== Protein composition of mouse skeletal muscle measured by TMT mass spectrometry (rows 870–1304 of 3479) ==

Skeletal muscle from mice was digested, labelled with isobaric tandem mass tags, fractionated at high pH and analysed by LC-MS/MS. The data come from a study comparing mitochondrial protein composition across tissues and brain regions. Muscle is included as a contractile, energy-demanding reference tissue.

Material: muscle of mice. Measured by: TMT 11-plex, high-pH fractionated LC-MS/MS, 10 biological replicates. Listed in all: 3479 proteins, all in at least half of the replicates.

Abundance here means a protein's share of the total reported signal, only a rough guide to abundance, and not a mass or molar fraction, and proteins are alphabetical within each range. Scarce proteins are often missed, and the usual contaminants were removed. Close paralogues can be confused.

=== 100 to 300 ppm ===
Ablim1 (Actin-binding LIM protein 1); Acadsb (Short/branched chain specific acyl-CoA dehydrogenase, mitochondrial); Acot2 (Acyl-coenzyme A thioesterase 2, mitochondrial); Acot9 (Acyl-coenzyme A thioesterase 9, mitochondrial); Acyp1 (Acylphosphatase); Ahsa1 (Uncharacterized protein); Aimp2 (Aminoacyl tRNA synthase complex-interacting multifunctional protein 2); Aldh7a1 (Alpha-aminoadipic semialdehyde dehydrogenase); Amd2 (S-adenosylmethionine decarboxylase proenzyme 2); Ank1 (Ankyrin-1); Ap2a2 (MKIAA0899 protein); Apoh (Beta-2-glycoprotein 1); Arih1 (E3 ubiquitin-protein ligase ARIH1); Arpc3 (Actin-related protein 2/3 complex subunit 3); Art3 (Ecto-ADP-ribosyltransferase 3); Atad3a (ATPase family AAA domain-containing protein 3A); Atp1b1 (Sodium/potassium-transporting ATPase subunit beta); Atp5l (ATP synthase subunit); Atp6v1a (V-type proton ATPase catalytic subunit A); Auh (Methylglutaconyl-CoA hydratase, mitochondrial).
Bcl2l13 (Bcl-2-like protein 13); Blvrb (Flavin reductase (NADPH)); Bpgm (Bisphosphoglycerate mutase); Bsg (Basigin); Camk2a (Calcium/calmodulin-dependent protein kinase type II subunit alpha); Cand1 (Cullin-associated NEDD8-dissociated protein 1); Cdc37 (Hsp90 co-chaperone Cdc37); Cdc42 (Cell division control protein 42 homolog); Cfh (Complement factor H); Cisd1 (CDGSH iron-sulfur domain-containing protein 1); Ckap4 (Cytoskeleton-associated protein 4); Cmpk1 (UMP-CMP kinase); Cnbp (Cellular nucleic acid binding protein, isoform CRA_a); Cobl (Cordon-bleu); Cops3 (Uncharacterized protein); Coq10a (Coenzyme Q10A); COX2 (Cytochrome c oxidase subunit 2); Cox7c (Cytochrome c oxidase subunit 7C, mitochondrial); Cst3 (Cystatin-C); Cttn (Src substrate cortactin).
Cyb5r1 (NADH-cytochrome b5 reductase 1); Cyb5r3 (NADH-cytochrome b5 reductase 3); Cyrib (CYFIP-related Rac1 interactor B); Czib (CXXC motif containing zinc binding protein); Dhrs4 (Dehydrogenase/reductase SDR family member 4); Dnpep (Aspartyl aminopeptidase); Dpysl3 (Dihydropyrimidinase-related protein 3); Eci2 (Enoyl-CoA delta isomerase 2); Edf1 (Endothelial differentiation-related factor 1); Eif3c (Eukaryotic translation initiation factor 3 subunit C); Elavl1 (ELAV-like protein 1); Ephx2 (Bifunctional epoxide hydrolase 2); Erp44 (Endoplasmic reticulum resident protein 44); Etf1 (Uncharacterized protein); Farsa (Phenylalanine--tRNA ligase alpha subunit); Fech (Ferrochelatase, mitochondrial); Fermt2 (Pleckstrin homology domain containing, family C (With FERM domain) member 1); Fkbp4 (Peptidyl-prolyl cis-trans isomerase FKBP4); Fkbp5 (Peptidyl-prolyl cis-trans isomerase FKBP5); Fmod (Uncharacterized protein).
G3bp1 (MKIAA4115 protein); Gbe1 (1,4-alpha-glucan-branching enzyme); Gdi1 (Rab GDP dissociation inhibitor alpha); Gfm1 (Elongation factor G, mitochondrial); Gnas (Guanine nucleotide-binding protein G(s) subunit alpha isoforms short); Gpcpd1 (Glycerophosphocholine phosphodiesterase GPCPD1); Gpd1l (Glycerol-3-phosphate dehydrogenase 1-like protein); Gpt (Alanine aminotransferase 1); Gpx1 (Glutathione peroxidase 1); Gpx4 (Phospholipid hydroperoxide glutathione peroxidase GPX4); Gsr (Glutathione reductase, mitochondrial); Hagh (Hydroxyacyl glutathione hydrolase); Hdhd2 (Haloacid dehalogenase-like hydrolase domain-containing protein 2); Hibadh (3-hydroxyisobutyrate dehydrogenase, mitochondrial); Hint1 (Adenosine 5'-monophosphoramidase HINT1); Hmgn5 (High mobility group nucleosome-binding domain-containing protein 5); Hnrnpf (Heterogeneous nuclear ribonucleoprotein F); Hsd17b12 (Very-long-chain 3-oxoacyl-CoA reductase); Hsd17b4 (Peroxisomal multifunctional enzyme type 2); Hspb7 (Heat shock protein beta-7).
Hspb8 (Heat shock protein beta-8); Hyou1 (Hypoxia up-regulated protein 1); Itih1 (Inter-alpha-trypsin inhibitor heavy chain H1); Itih2 (Inter-alpha trypsin inhibitor, heavy chain 2); Itpa (Inosine triphosphate pyrophosphatase); Klc1 (Kinesin light chain 1); Kpna3 (Importin subunit alpha-4); Lancl1 (Glutathione S-transferase LANCL1); Lrrc47 (Leucine-rich repeat-containing protein 47); Lrrc59 (Leucine-rich repeat-containing protein 59); Lypla1 (Acyl-protein thioesterase 1); Map2k1 (Mitogen activated protein kinase kinase 1); Map2k3 (Uncharacterized protein); Mapk1 (Mitogen-activated protein kinase 1); Marcks (Myristoylated alanine-rich C-kinase substrate); Matr3 (MCG121979, isoform CRA_c); Me3 (NADP-dependent malic enzyme, mitochondrial); Metap2 (Methionine aminopeptidase 2); Mpc2 (Mitochondrial pyruvate carrier 2); Mrc1 (Macrophage mannose receptor 1).
Mrpl12 (Large ribosomal subunit protein bL12m); Mtap (S-methyl-5'-thioadenosine phosphorylase); Mtpn (Myotrophin); Myh13 (Myosin, heavy polypeptide 13, skeletal muscle); Myl12a (Myosin, light chain 12A, regulatory, non-sarcomeric); Mylk (Myosin light chain kinase, smooth muscle); Napa (Alpha-soluble NSF attachment protein); Napg (Gamma-soluble NSF attachment protein); Naxe (NAD(P)H-hydrate epimerase); Ndufb4 (Ndufb4 protein); Nomo1 (BOS complex subunit NOMO1); Nono (Uncharacterized protein); Nploc4 (Nuclear protein localization protein 4 homolog); Nudc (Nuclear migration protein nudC); Nutf2 (Nuclear transport factor 2); Orm1 (Alpha-1-acid glycoprotein 1); Oxsr1 (Serine/threonine-protein kinase OSR1); Pabpc1 (Polyadenylate-binding protein 1); Pacsin2 (Protein kinase C and casein kinase substrate in neurons protein 2); Palld (Palladin).
Pdap1 (PDGFA associated protein 1); Pdp1 ([Pyruvate dehydrogenase [acetyl-transferring]]-phosphatase 1, mitochondrial); Pgam1 (Phosphoglycerate mutase); Plaa (Phospholipase A-2-activating protein); Plin3 (Perilipin-3); Pmm2 (Phosphomannomutase); Por (NADPH--cytochrome P450 reductase); Ppif (Peptidyl-prolyl cis-trans isomerase F, mitochondrial); Ppp1r12a (Protein phosphatase 1 regulatory subunit 12A); Prkcq (Protein kinase C theta type); Prps1l3 (Phosphoribosyl pyrophosphate synthetase 1-like 3); Prxl2b (Prostamide/prostaglandin F synthase); Psmb5 (Proteasome subunit beta type-5); Psmd14 (26S proteasome non-ATPase regulatory subunit 14); Psme1 (Proteasome activator complex subunit 1); Ptges3 (Uncharacterized protein); Ptgr2 (Prostaglandin reductase 2); Ptpn11 (Tyrosine-protein phosphatase non-receptor type 11); Pura (Transcriptional activator protein Pur-alpha); Rab11b (RAS oncogene family protein).
Rab2a (RAB2, member RAS oncogene family); Rab7 (Ras-related protein Rab-7a); Rac1 (RAS-related C3 botulinum substrate 1, isoform CRA_a); Ran (GTP-binding nuclear protein Ran); Ranbp1 (Ran-specific GTPase-activating protein); Rap1gds1 (Rap1 GTPase-GDP dissociation stimulator 1); Rcn2 (Uncharacterized protein); Reep5 (Receptor expression-enhancing protein); Rhoa (Transforming protein RhoA); Rmdn1 (Regulator of microtubule dynamics protein 1); Rnf123 (E3 ubiquitin-protein ligase RNF123); Rpl14 (Uncharacterized protein); Rpl18 (MCG132477, isoform CRA_a); Rpl23 (Large ribosomal subunit protein uL14); Rpl26 (MCG50660, isoform CRA_a); Rpl28 (Large ribosomal subunit protein eL28); Rpl30 (Large ribosomal subunit protein eL30); Rpl34 (Large ribosomal subunit protein eL34); Rpl36a-ps1; Rpl38 (Large ribosomal subunit protein eL38).
Rpl9-ps6 (Ribosomal protein L9, pseudogene 6); Rps21 (Small ribosomal subunit protein eS21); Rps23 (Uncharacterized protein); Rps24 (40S ribosomal protein S24); S100a10 (S100 calcium binding protein A10 (Calpactin), isoform CRA_a); S100a6 (Protein S100-A6); Samhd1 (Deoxynucleoside triphosphate triphosphohydrolase SAMHD1); Samm50 (Sorting and assembly machinery component 50 homolog); Sbds (Ribosome maturation protein SBDS); Sept11 (Septin 11, isoform CRA_b); Septin2 (Septin-2); Serpinb1a (Leukocyte elastase inhibitor A); Sgcd (Sarcoglycan, delta (Dystrophin-associated glycoprotein)); Skp1a (S-phase kinase-associated protein 1); Smpx (Small muscular protein); Snx2 (Uncharacterized protein); Sod1 (Superoxide dismutase [Cu-Zn]); Sorbs1 (Sorbin and SH3 domain-containing protein 1); Spag9 (C-Jun-amino-terminal kinase-interacting protein 4); Ssb (Sjogren syndrome antigen B, isoform CRA_a).
Suclg2 (Succinate--CoA ligase [GDP-forming] subunit beta, mitochondrial); Sugt1 (Protein SGT1 homolog); Tardbp (MCG16669, isoform CRA_b); Tfg (TFG protein); Thrap3 (Thyroid hormone receptor-associated protein 3); Tmed10 (Transmembrane emp24 domain-containing protein 10); Tmsb4x (Thymosin beta-4); Trim28 (Tripartite motif-containing 28); Trip10 (Cdc42-interacting protein 4); Tuba8 (Tubulin alpha-8 chain); Ube2m (NEDD8-conjugating enzyme Ubc12); Ubr4 (E3 ubiquitin-protein ligase UBR4); Uchl3 (Ubiquitin carboxyl-terminal hydrolase isozyme L3); Upf1 (Regulator of nonsense transcripts 1); Uso1 (General vesicular transport factor p115); Usp4 (Ubiquitin carboxyl-terminal hydrolase 4); Usp47 (Ubiquitin carboxyl-terminal hydrolase 47); Vbp1 (Prefoldin subunit 3); Vps4a (Uncharacterized protein); Xpo1 (Exportin-1).
Ybx3 (Y-box-binding protein 3); Ywhab (14-3-3 protein beta/alpha); Ywhah (14-3-3 protein eta); Ywhaq (14-3-3 protein theta).

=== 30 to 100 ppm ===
Abi3bp (ABI gene family, member 3 (NESH)-binding protein); Ace (Angiotensin-converting enzyme); Acox1 (Peroxisomal acyl-coenzyme A oxidase 1); Actn1 (Alpha actinin 1a); Actr3 (Uncharacterized protein); Akap12 (A kinase (PRKA) anchor protein (Gravin) 12); Akr1e2 (1,5-anhydro-D-fructose reductase); Akt2 (Non-specific serine/threonine protein kinase); Aldh1a1 (Aldehyde dehydrogenase 1A1); Ap2b1 (AP complex subunit beta).
Ap2m1 (MKIAA0109 protein); Apool (MICOS complex subunit); Arcn1 (Coatomer subunit delta); Arfgap2 (ADP-ribosylation factor GTPase-activating protein 2); Arhgdib (Rho GDP-dissociation inhibitor 2); Arl6ip5 (PRA1 family protein 3); Arl8b (ADP-ribosylation factor-like protein 8B); Arpc4 (Actin-related protein 2/3 complex subunit 4); Atox1 (Copper transport protein ATOX1); Atp1b2 (Sodium/potassium-transporting ATPase subunit beta-2).
Atp2b1 (Plasma membrane calcium-transporting ATPase 1); Atp6v1b2 (Uncharacterized protein); Atp6v1e1 (V-type proton ATPase subunit E 1); B7U582 (Heat shock protein 70-2); Bcap31 (Uncharacterized protein); Blvra (Biliverdin reductase A); Btf3 (Transcription factor BTF3); Bzw1 (Basic leucine zipper and W2 domain-containing protein 1); Capg (Capping protein (Actin filament), gelsolin-like); Caprin1 (Caprin-1).
Cars (Cysteine--tRNA ligase, cytoplasmic); Cbr2 (Carbonyl reductase [NADPH] 2); Cc2d1b (Coiled-coil and C2 domain-containing protein 1B); CEFIP (Cardiac-enriched FHL2-interacting protein); Clic1 (Chloride intracellular channel protein); Cnp (2',3'-cyclic-nucleotide 3'-phosphodiesterase); Col2a1 (Collagen alpha-1(II) chain); Col5a3 (Collagen type V alpha 3 chain); Comt (Catechol O-methyltransferase); Copa (Coatomer subunit alpha).
Cops5 (COP9 signalosome complex subunit 5); Coq6 (Ubiquinone biosynthesis monooxygenase COQ6, mitochondrial); Coro1c (Coronin); Cpne1 (Copine-1); Cps1 (Carbamoyl-phosphate synthase [ammonia], mitochondrial); Crip1 (Cysteine-rich protein 1); Crkl (Crk-like protein); Cstb (Cystatin-B); Ctbp1 (C-terminal-binding protein 1); Cyb5a (Cytochrome b5).
Dcaf6 (DDB1- and CUL4-associated factor 6); Dctn3 (Dynactin subunit 3); Ddah1 (N(G),N(G)-dimethylarginine dimethylaminohydrolase 1); Ddt (D-dopachrome tautomerase); Ddx19b (DEAD (Asp-Glu-Ala-Asp) box polypeptide 19b); Ddx39b (Uncharacterized protein); Ddx6 (Probable ATP-dependent RNA helicase DDX6); Dhrs11 (Dehydrogenase/reductase SDR family member 11); Dhx9 (ATP-dependent RNA helicase A); Diaph1 (MKIAA4062 protein).
Dnaja3 (DnaJ homolog subfamily A member 3, mitochondrial); Dusp3 (Dual-specificity protein phosphatase 3); Eif1ax (Eukaryotic translation initiation factor 1A, X-chromosomal); Eif3d (Eukaryotic translation initiation factor 3 subunit D); Eif3e (Eukaryotic translation initiation factor 3 subunit E); Eif3g (Eukaryotic translation initiation factor 3 subunit G); Eif3h (Eukaryotic translation initiation factor 3 subunit H); Eif3i (Eukaryotic translation initiation factor 3 subunit I); Eif3l (Eukaryotic translation initiation factor 3 subunit L); Eif4a1 (Eif4a1 protein).
Emc1 (C230096C10Rik protein); Endog (Endonuclease G); Ensa (Alpha-endosulfine); Epb41 (Protein 4.1); Erap1 (Endoplasmic reticulum aminopeptidase 1); Erp29 (Endoplasmic reticulum resident protein 29); Fahd2a (Oxaloacetate tautomerase Fahd2a, mitochondrial); Fis1 (Mitochondrial fission 1 protein); Fkbp1a (Peptidyl-prolyl cis-trans isomerase FKBP1A); Flot2 (Uncharacterized protein).
Fscn1 (Fascin); Fsd2 (Fibronectin type III and SPRY domain-containing protein 2); Fundc2 (FUN14 domain-containing protein 2); Fus (RNA-binding protein FUS); G6pdx (Glucose-6-phosphate 1-dehydrogenase); Gm10036 (Predicted gene 10036); Gm10269; Gm20547 (Predicted gene 20547); Gmps (Guanine monphosphate synthetase); Gphn (Gephyrin).
Gps1 (COP9 signalosome complex subunit 1); Grpel1 (GrpE protein homolog); Gstk1 (Glutathione S-transferase kappa 1); Gstz1 (Maleylacetoacetate isomerase); H1-1 (Histone H1.1); Hgs (Hepatocyte growth factor-regulated tyrosine kinase substrate); Hmga1 (High mobility group protein HMG-I/HMG-Y); Hmgb2 (High mobility group protein B2); Hmgn2 (Non-histone chromosomal protein HMG-17); Hnrnph2 (Heterogeneous nuclear ribonucleoprotein H2).
Hook3 (Hook homolog 3 (Drosophila)); Hrg (Histidine-rich glycoprotein); Huwe1 (E3 ubiquitin-protein ligase HUWE1); Ighm (Immunoglobulin heavy constant mu); Impa1 (Inositol-1-monophosphatase); Inppl1 (Phosphatidylinositol 3,4,5-trisphosphate 5-phosphatase 2); Itga6 (Itga6 protein); Itgb1 (Integrin beta-1); Itih3 (Inter-alpha-trypsin inhibitor heavy chain H3); Kera (Keratocan).
Khdrbs1 (KH domain-containing, RNA-binding, signal transduction-associated protein 1); Khsrp (Far upstream element-binding protein 2); Lactb (Lactamase, beta); Lactb2 (Endoribonuclease LACTB2); Lamp2 (Lysosome-associated membrane glycoprotein 2); Lrrc20 (Leucine-rich repeat-containing protein 20); Map1b (Microtubule-associated protein 1B); Map2k4 (Uncharacterized protein); Mapk12 (Mitogen-activated protein kinase 12); Mapk14 (Mitogen-activated protein kinase 14).
Mapkapk2 (MAP kinase-activated protein kinase 2); Mars (Methionine--tRNA ligase, cytoplasmic); Mat2b (Methionine adenosyltransferase 2 subunit beta); Mcpt4 (Mast cell protease 4); Mcu (Calcium uniporter protein, mitochondrial); Mdp1 (Magnesium-dependent phosphatase 1); Mesd (LRP chaperone MESD); Metap1 (Methionine aminopeptidase 1); Micos13 (MICOS complex subunit MIC13); mKIAA0617 (MKIAA0617 protein).
Mlec (Malectin); Mpp1 (55 kDa erythrocyte membrane protein); Mpst (3-mercaptopyruvate sulfurtransferase); Mtarc2 (Mitochondrial amidoxime reducing component 2); Mtx2 (Metaxin-2); Myh14 (Myosin-14); Myl4 (Myosin light chain 4); Naxd (ATP-dependent (S)-NAD(P)H-hydrate dehydratase); Ndufb11 (NADH dehydrogenase [ubiquinone] 1 beta subcomplex subunit 11, mitochondrial); Ndufb3 (NADH dehydrogenase [ubiquinone] 1 beta subcomplex subunit 3).
Nqo2 (Uncharacterized protein); Nucb1 (Nucleobindin-1); Numa1 (Nuclear mitotic apparatus protein 1); Ostf1 (Osteoclast-stimulating factor 1); Pank4 (4'-phosphopantetheine phosphatase); Parp1 (Poly [ADP-ribose] polymerase); Parp3 (Protein mono-ADP-ribosyltransferase PARP3); Pdk4 ([Pyruvate dehydrogenase (acetyl-transferring)] kinase isozyme 4, mitochondrial); Pfdn2 (Prefoldin subunit 2); Pfdn5 (Uncharacterized protein).
Pfkfb1 (6-phosphofructo-2-kinase/fructose-2,6-bisphosphatase 1); Pgls (6-phosphogluconolactonase); Phgdh (D-3-phosphoglycerate dehydrogenase); Pls3 (Plastin-3); Pmpca (Mitochondrial-processing peptidase subunit alpha); Ppm1a (Protein phosphatase 1A); Ppm1b (Ppm1b protein); Prkag1 (5'-AMP-activated protein kinase subunit gamma-1); Prkcsh (Glucosidase 2 subunit beta); Prob1 (Proline-rich basic protein 1).
Prorsd1 (Prolyl-tRNA synthetase associated domain-containing protein 1); Psma2 (Proteasome subunit alpha type-2); Psmb1 (Proteasome subunit beta type); Psmb2 (Proteasome subunit beta type-2); Psmb4 (Proteasome subunit beta type-4); Psmb6 (Proteasome subunit beta type-6); Psmd8 (26S proteasome non-ATPase regulatory subunit 8); Psmd9 (Uncharacterized protein); Ptbp1 (Polypyrimidine tract binding protein 1); Pxn (Paxillin).
Rab5a (Ras-related protein Rab-5A); Rabggta (Geranylgeranyl transferase type-2 subunit alpha); Ranbp2 (E3 SUMO-protein ligase RanBP2); Rcsd1 (CapZ-interacting protein); Rida (2-iminobutanoate/2-iminopropanoate deaminase); Rpl18a (60S ribosomal protein L18a); Rpl19 (Ribosomal protein L19); Rpl27a (Large ribosomal subunit protein uL15); Rpl36 (60S ribosomal protein L36); Rpn2 (Dolichyl-diphosphooligosaccharide--protein glycosyltransferase subunit 2).
rps14 (Ribosomal protein S14); Rps20 (Small ribosomal subunit protein uS10); Rps28 (Small ribosomal subunit protein eS28); Ruvbl1 (RuvB-like helicase); S100a1 (Protein S100-A1); S100a13 (Protein S100-A13); Sacm1l (Phosphatidylinositol-3-phosphatase SAC1); Safb (Scaffold attachment factor B1); Sccpdh (Saccharopine dehydrogenase-like oxidoreductase); Sec13 (Protein SEC13 homolog).
Sec23a (Protein transport protein Sec23A); Sec31a (Protein transport protein Sec31A); Set (SET translocation); Sf3b2 (Splicing factor 3B subunit 2); Sgca (Alpha-sarcoglycan); Sh3glb1 (Endophilin-B1); Sirt2 (NAD-dependent protein deacetylase sirtuin-2); Slmap (Sarcolemmal membrane-associated protein); Smtn (Smoothelin); Smyd2 (N-lysine methyltransferase SMYD2).
Snx3 (Sorting nexin 3, isoform CRA_b); Snx6 (Sorting nexin-6); Sorbs3 (Vinexin); Srp54 (Signal recognition particle subunit SRP54); Srpra (Signal recognition particle receptor subunit alpha); Srsf1 (Serine/arginine-rich-splicing factor 1); Srsf3 (Serine/arginine-rich splicing factor 3); Srsf5 (MCG7614, isoform CRA_c); Sub1 (Activated RNA polymerase II transcriptional coactivator p15); Sypl2 (Uncharacterized protein).
Taco1 (Translational activator of cytochrome c oxidase 1); Thbs4 (Thrombospondin-4); Timm13 (Mitochondrial import inner membrane translocase subunit Tim13); Tinagl1 (Tubulointerstitial nephritis antigen-like); Tmem38a (Trimeric intracellular cation channel type A); Tnni1 (Troponin I, slow skeletal muscle); Tom1 (Target of Myb1 membrane trafficking protein); Tomm34 (Mitochondrial import receptor subunit TOM34); Tpd52l2 (Tumor protein D54); Tpm4 (Tropomyosin alpha-4 chain).
Tsg101 (Tumor susceptibility gene 101 protein); Tst (Thiosulfate sulfurtransferase); Tubb6 (Tubulin beta chain); Txn2 (Thioredoxin, mitochondrial); Txndc5 (Uncharacterized protein); Txnl1 (Uncharacterized protein); Ubap2l (Ubiquitin-associated protein 2-like); Ube2f (NEDD8-conjugating enzyme UBE2F); Ube2k (Huntingtin interacting protein 2, isoform CRA_e); Ubxn1 (UBX domain-containing protein 1).
Uchl1 (Ubiquitin carboxyl-terminal hydrolase).